## Kryptolebias marmoratus XP_017287251.1 MARCKS-related protein

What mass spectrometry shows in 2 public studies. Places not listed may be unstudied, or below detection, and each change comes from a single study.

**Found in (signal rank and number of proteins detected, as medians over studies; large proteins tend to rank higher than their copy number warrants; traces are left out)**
• forebrain  #31 of 1200 (1 study)
• brain  #130 of 810 (1 study)
• gonad  #180 of 370 (1 study)